# BT_2055 (Putative biopolymer transport protein) in Bacteroides thetaiotaomicron [Q8A631]

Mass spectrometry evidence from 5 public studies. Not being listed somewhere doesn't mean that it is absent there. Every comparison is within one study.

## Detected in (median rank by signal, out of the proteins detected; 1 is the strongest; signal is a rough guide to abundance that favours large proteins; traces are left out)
- cultured cells [rank 180 of 1900 (4 studies, 14 to 270)]
- cultured cells (Bacteroides thetaiotaomicron with Agathobacter rectalis) [rank 300 of 2000 (1 study)]

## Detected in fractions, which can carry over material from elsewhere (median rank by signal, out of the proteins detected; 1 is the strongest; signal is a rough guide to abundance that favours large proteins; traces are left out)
- cultured cells, membranes [rank 60 of 3200 (1 study)]

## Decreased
- whole cells of Bacteroides thetaiotaomicron VPI-5482 | BT1221 (G6PDH) deletion vs wild type | 2-fold (n=6)
- whole cells of Bacteroides thetaiotaomicron VPI-5482 | rokA deletion in ppGpp0 background vs ppGpp0 alone | 1.5-fold (n=6)